## CIITA (MHC class II transactivator) in Homo sapiens [P33076]

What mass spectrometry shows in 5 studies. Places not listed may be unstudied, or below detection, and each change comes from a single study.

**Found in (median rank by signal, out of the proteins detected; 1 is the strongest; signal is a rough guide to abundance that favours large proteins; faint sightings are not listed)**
* lymphoma cell lines  #6100 of 9100 (1 study)

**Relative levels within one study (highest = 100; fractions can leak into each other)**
* COG-LL-355h cells 100, 380 cells 64, COG-LL-394h cells 53, KOPN-8 cells 51, down to Jurkat cells 9

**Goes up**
* interferon gamma vs untreated, in human blood outgrowth endothelial cells grown in culture: quantified only in BOEC IFNγ (n=3)
* interferon gamma vs untreated, in cultured human brain endothelial cells: quantified only in Brain IFNγ (n=3)
* interferon gamma vs untreated, in cultured human cardiac endothelial cells: quantified only in Cardiac IFNγ (n=3)
* miR-940 overexpression vs control pre-miR transfection, in human HT-1080 fibrosarcoma cells: 1.8× (n=4)
* interferon gamma vs untreated, in cultured human umbilical vein endothelial cells: quantified only in HUVEC IFNγ (n=3)
* interferon gamma vs untreated, in cultured human kidney endothelial cells: quantified only in Kidney IFNγ (n=3)
* interferon gamma vs untreated, in cultured human liver endothelial cells: quantified only in Liver IFNγ (n=3)
* interferon gamma vs untreated, in cultured human lung endothelial cells: quantified only in Lung IFNγ (n=3)

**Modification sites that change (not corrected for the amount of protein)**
* K144 acetylation (P33076): KANSL2 knockout vs wild type, in human JJN3 multiple myeloma cells: 2.6× higher (n=4)